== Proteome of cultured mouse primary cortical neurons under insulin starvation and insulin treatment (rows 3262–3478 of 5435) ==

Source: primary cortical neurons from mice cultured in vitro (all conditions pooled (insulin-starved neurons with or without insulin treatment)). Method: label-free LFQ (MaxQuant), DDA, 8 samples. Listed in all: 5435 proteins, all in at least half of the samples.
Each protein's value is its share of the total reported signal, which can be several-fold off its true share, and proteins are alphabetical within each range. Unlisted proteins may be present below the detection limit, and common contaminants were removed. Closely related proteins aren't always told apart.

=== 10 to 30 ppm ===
Actin-binding LIM protein 2 (Ablim2); AarF domain-containing protein kinase 1 (Adck1); Arf-GAP with GTPase, ANK repeat and PH domain-containing protein 2 (Agap2); 1-acyl-sn-glycerol-3-phosphate acyltransferase epsilon (Agpat5); AH receptor-interacting protein (Aip); A-kinase anchor protein 7 isoform alpha (Akap7); A-kinase anchor protein 8-like (Akap8l); Chitobiosyldiphosphodolichol beta-mannosyltransferase (Alg1); AMP deaminase 2 (Ampd2); Ankyrin repeat domain-containing protein 46 (Ankrd46); ADP-ribosylation factor GTPase-activating protein 1 (Arfgap1); ADP-ribosylation factor GTPase-activating protein 2 (Arfgap2); Arfaptin-1 (Arfip1); Rho GTPase-activating protein 33 (Arhgap33); AT-rich interactive domain-containing protein 1B (Arid1b); Autophagy protein 5 (Atg5); Atlastin-3 (Atl3); BPTF-associated chromatin complex component 1 (Bacc1); BAG family molecular chaperone regulator 1 (Bag1); B-cell receptor-associated protein 29 (Bcap29); Flavin reductase (NADPH) (Blvrb); Bone morphogenetic protein 1 (Bmp1); Vesicle transport protein SEC20 (Bnip1); Voltage-dependent L-type calcium channel subunit beta-1 (Cacnb1); Calcium/calmodulin-dependent protein kinase type 1D (Camk1d); Calcium/calmodulin-dependent protein kinase type IV (Camk4); Adenylyl cyclase-associated protein 2 (Cap2); Capping protein, Arp2/3 and myosin-I linker protein 2 (Carmil2); 3-oxoacyl-[acyl-carrier-protein] reductase (Cbr4).
Anaphase-promoting complex subunit CDC26 (Cdc26); Parafibromin (Cdc73); Choline/ethanolaminephosphotransferase 1 (Cept1); Cilia- and flagella-associated protein 36 (Cfap36); Craniofacial development protein 1 (Cfdp1); Protein disulfide isomerase Creld1 (Creld1); Casein kinase I isoform delta (Csnk1d); Pre-mRNA-splicing factor CWC22 homolog (Cwc22); ATP-dependent RNA helicase DDX18 (Ddx18); DNA (cytosine-5)-methyltransferase 1 (Dnmt1); Dipeptidyl peptidase 9 (Dpp9); Protein C-mannosyl-transferase DPY19L1 (Dpy19l1); Thymidylate kinase (Dtymk); Dual specificity protein phosphatase 3 (Dusp3); Selenocysteine-specific elongation factor (Eefsec); Ephrin-B1 (Efnb1); Ephrin-B3 (Efnb3); Translation initiation factor eIF2B subunit alpha (Eif2b1); EARP and GARP complex-interacting protein 1 (Eipr1); ELMO domain-containing protein 1 (Elmod1); Ectonucleoside triphosphate diphosphohydrolase 6 (Entpd6); Epsin-2 (Epn2); Endoplasmic reticulum lectin 1 (Erlec1); Endoplasmic reticulum metallopeptidase 1 (Ermp1); Glycosaminoglycan xylosylkinase (Fam20b); Family with sequence similarity 8, member A1 (Fam8a1); Protein FAM91A1 (Fam91a1); F-box only protein 41 (Fbxo41); Fermitin family homolog 2 (Fermt2).
Acidic fibroblast growth factor intracellular-binding protein (Fibp); FAD synthase (Flad1); UAP56-interacting factor (Fyttd1); Cyclin-G-associated kinase (Gak); Galactokinase (Galk1); Non-lysosomal glucosylceramidase (Gba2); Golgi-specific brefeldin A-resistance guanine nucleotide exchange factor 1 (Gbf1); GDP-L-fucose synthase (Gfus); Glycine dehydrogenase (decarboxylating), mitochondrial (Gldc); Glutaredoxin-1 (Glrx); Guanine nucleotide-binding protein G(I)/G(S)/G(O) subunit gamma-10 (Gng10); Protein GPR107 (Gpr107); Glutamate receptor ionotropic, NMDA 1 (Grin1); Glutamate receptor ionotropic, NMDA 2B (Grin2b); General transcription factor 3C polypeptide 2 (Gtf3c2); E3 ubiquitin-protein ligase HECTD1 (Hectd1); Beta-hexosaminidase subunit alpha (Hexa); HIG1 domain family member 1A, mitochondrial (Higd1a); Serine protease HTRA2, mitochondrial (Htra2); Huntingtin-interacting protein K (Hypk); Immunoglobulin-binding protein 1 (Igbp1); Cation-independent mannose-6-phosphate receptor (Igf2r); Inhibitor of growth protein 4 (Ing4); Integrator complex subunit 13 (IntS13); Ras GTPase-activating-like protein IQGAP1 (Iqgap1); Probable E3 ubiquitin-protein ligase IRF2BPL (Irf2bpl); Integrin alpha-V (Itgav); Kinase D-interacting substrate of 220 kDa (Kidins220); KIF-binding protein (Kifbp).
Inner nuclear membrane protein Man1 (Lemd3); Phospholysine phosphohistidine inorganic pyrophosphate phosphatase (Lhpp); Leucine-rich repeat and immunoglobulin-like domain-containing nogo receptor-interacting protein 1 (Lingo1); Acyl-CoA:lysophosphatidylglycerol acyltransferase 1 (Lpgat1); E3 ubiquitin-protein ligase LRSAM1 (Lrsam1); Putative RNA-binding protein Luc7-like 1 (Luc7l); Mitogen-activated protein kinase kinase kinase kinase 5 (Map4k5); Methionine adenosyltransferase 2 subunit beta (Mat2b); DNA replication licensing factor MCM4 (Mcm4); DNA replication licensing factor MCM6 (Mcm6); DNA replication licensing factor MCM7 (Mcm7); Magnesium-dependent phosphatase 1 (Mdp1); MTOR-associated protein MEAK7 (Meak7); Melanoma inhibitory activity protein 2 (Mia2); Mannose-6-phosphate isomerase (Mpi); MAGUK p55 subfamily member 2 (Mpp2); Large ribosomal subunit protein uL18m (Mrpl18); Large ribosomal subunit protein uL30m (Mrpl30); Large ribosomal subunit protein mL40 (Mrpl40); Large ribosomal subunit protein mL54 (Mrpl54); Large ribosomal subunit protein mL66 (Mrps18a); mRNA turnover protein 4 homolog (Mrto4); Phosphatidylinositol-3-phosphate phosphatase MTMR7 (Mtmr7); Mitochondrial transcription rescue factor 1 (Mtres1); Multivesicular body subunit 12B (Mvb12b); N-alpha-acetyltransferase 20 (Naa20); Neuron navigator 3 (Nav3); Neurocan core protein (Ncan); NEDD4 family-interacting protein 1 (Ndfip1).
Protein arginine methyltransferase NDUFAF7, mitochondrial (Ndufaf7); Nectin-2 (Nectin2); Nuclear factor 1 A-type (Nfia); Nischarin (Nisch); Deaminated glutathione amidase (Nit1); Omega-amidase NIT2 (Nit2); Polynucleotide 5'-hydroxyl-kinase NOL9 (Nol9); H/ACA ribonucleoprotein complex subunit 3 (Nop10); NPC intracellular cholesterol transporter 1 (Npc1); Neuropilin-2 (Nrp2); Neurexin-3 (Nrxn3); OCIA domain-containing protein 2 (Ociad2); ORM1-like protein 3 (Ormdl3); Oxysterol-binding protein-related protein 11 (Osbpl11); Prolyl 4-hydroxylase subunit alpha-1 (P4ha1); Protein kinase C and casein kinase substrate in neurons protein 1 (Pacsin1); RNA polymerase II-associated factor 1 homolog (Paf1); Poly(rC)-binding protein 4 (Pcbp4); Phosphoenolpyruvate carboxykinase [GTP], mitochondrial (Pck2); Choline-phosphate cytidylyltransferase A (Pcyt1a); Protein RRP5 homolog (Pdcd11); Peroxisomal membrane protein 11B (Pex11b); GPI-N-acetylgalactosamine transferase PGAP4 (Pgap4); CDP-diacylglycerol--glycerol-3-phosphate 3-phosphatidyltransferase, mitochondrial (Pgs1); Polyhomeotic-like protein 2 (Phc2); Phosphatidylinositol 5-phosphate 4-kinase type-2 gamma (Pip4k2c); PITH domain-containing protein 1 (Pithd1); PI-PLC X domain-containing protein 3 (Plcxd3); Plexin-A3 (Plxna3).
GDP-fucose protein O-fucosyltransferase 1 (Pofut1); GDP-fucose protein O-fucosyltransferase 2 (Pofut2); Protein phosphatase 1H (Ppm1h); Serine/threonine-protein phosphatase 6 regulatory subunit 2 (Ppp6r2); Protein kinase C iota type (Prkci); Protein arginine N-methyltransferase 3 (Prmt3); Pre-mRNA-splicing factor 38B (Prpf38b); Proline-rich protein 3 (Prr3); Protein PRRC1 (Prrc1); PH and SEC7 domain-containing protein 2 (Psd2); Proteasome activator complex subunit 4 (Psme4); Proteasome assembly chaperone 1 (Psmg1); Receptor-type tyrosine-protein phosphatase alpha (Ptpra); Purine-rich element-binding protein gamma (Purg); PX domain-containing protein kinase-like protein (Pxk); Partner of Y14 and mago (Pym1); Ester hydrolase C11orf54 homolog (Q91V76); Geranylgeranyl transferase type-2 subunit alpha (Rabggta); Ras-related protein Ral-B (Ralb); RB1-inducible coiled-coil protein 1 (Rb1cc1); RNA-binding protein 42 (Rbm42); Reticulophagy regulator 2 (Retreg2); Regulating synaptic membrane exocytosis protein 1 (Rims1); Ribonuclease inhibitor (Rnh1); Ribosomal RNA processing protein 1 homolog A (Rrp1); Remodeling and spacing factor 1 (Rsf1); Stromal cell-derived factor 2-like protein 1 (Sdf2l1); 45 kDa calcium-binding protein (Sdf4); Sideroflexin-5 (Sfxn5).
Solute carrier family 22 member 23 (Slc22a23); Acetyl-coenzyme A transporter 1 (Slc33a1); Solute carrier family 66 member 2 (Slc66a2); Sodium-dependent neutral amino acid transporter SLC6A17 (Slc6a17); Small acidic protein (Smap); SWI/SNF-related matrix-associated actin-dependent regulator of chromatin subfamily A containing DEAD/H box 1 (Smarcad1); SWI/SNF-related matrix-associated actin-dependent regulator of chromatin subfamily D member 3 (Smarcd3); Essential MCU regulator, mitochondrial (Smdt1); Sortilin (Sort1); SPRY domain-containing protein 7 (Spryd7); Syntaxin-8 (Stx8); Synergin gamma (Synrg); Threonine--tRNA ligase 2, cytoplasmic (Tars3); Teneurin-1 (Tenm1); Telomeric repeat-binding factor 2 (Terf2); Thrombospondin-1 (Thbs1); THO complex subunit 7 homolog (Thoc7); THUMP domain-containing protein 1 (Thumpd1); Mitochondrial import inner membrane translocase subunit Tim10 B (Timm10b); Transmembrane protein 214 (Tmem214); Transmembrane protein 41B (Tmem41b); Proton-transporting V-type ATPase complex assembly regulator TMEM9 (Tmem9); DNA topoisomerase 2-binding protein 1 (Topbp1); Tumor protein D52 (Tpd52); Tumor protein p63-regulated gene 1-like protein (Tprg1l); Trafficking protein particle complex subunit 1 (Trappc1); Trafficking protein particle complex subunit 11 (Trappc11); Trafficking protein particle complex subunit 2 (Trappc2); Transcription intermediary factor 1-alpha (Trim24).
Mitochondrial tRNA-specific 2-thiouridylase 1 (Trmu); Ubiquitin-conjugating enzyme E2 G1 (Ube2g1); Ubiquitin-conjugating enzyme E2 variant 2 (Ube2v2); Protein unc-13 homolog A (Unc13a); Ubiquitin carboxyl-terminal hydrolase 11 (Usp11); Ubiquitin carboxyl-terminal hydrolase 3 (Usp3); Vezatin (Vezt); Spermatogenesis-defective protein 39 homolog (Vipas39); Vacuole membrane protein 1 (Vmp1); WD repeat domain phosphoinositide-interacting protein 3 (Wdr45b); 3'-5' RNA helicase YTHDC2 (Ythdc2); YTH domain-containing family protein 1 (Ythdf1); Zinc finger and BTB domain-containing protein 20 (Zbtb20); Zinc finger protein 512B (Zfp512b).